**Serum proteins in children with sepsis compared with healthy children**

Serum was taken from children with sepsis or septic shock at diagnosis, before treatment began, and from healthy children. It was depleted of its twelve most abundant proteins and analysed by label-free mass spectrometry. Sepsis is a dysregulated host response to infection that triggers a strong hepatic acute-phase response.

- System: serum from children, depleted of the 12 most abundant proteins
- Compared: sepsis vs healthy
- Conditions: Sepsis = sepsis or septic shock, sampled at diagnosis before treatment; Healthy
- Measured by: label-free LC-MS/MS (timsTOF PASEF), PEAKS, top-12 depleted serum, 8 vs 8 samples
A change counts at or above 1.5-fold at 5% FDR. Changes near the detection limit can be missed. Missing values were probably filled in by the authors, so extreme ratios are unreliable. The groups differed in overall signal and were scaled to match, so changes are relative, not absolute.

Of 1228 proteins compared, 2 were higher and 5 lower in “Sepsis” than in “Healthy”.

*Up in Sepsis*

| Symbol | Protein | Fold | Replicates agreeing |
| --- | --- | --- | --- |
| CRP | C-reactive protein | 760-fold | 8/8 |
| SAA1 | Serum amyloid A-1 protein | 44-fold | 8/8 |

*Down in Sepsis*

| Gene | Protein | Fold | Replicates agreeing |
| --- | --- | --- | --- |
| FN1 | Fibronectin | 32-fold | 8/8 |
| TTR | Transthyretinv98 | 4.8-fold | 8/8 |
| IGFBP3 | Insulin-like growth factor-binding protein 3 | 4.6-fold | 8/8 |
| PLG | Plasminogen | 2.9-fold | 8/8 |
| HRG | Histidine-rich glycoprotein | 2.3-fold | 8/8 |

C-reactive protein and serum amyloid A-1 are positive acute-phase proteins made by the liver in response to IL-6, and they rise steeply. Transthyretin, histidine-rich glycoprotein, plasminogen and IGFBP3 fall, consistent with negative acute-phase behaviour and with consumption in critical illness. Fibronectin is also lower in septic patients, which is often attributed to its consumption during coagulation and clearance.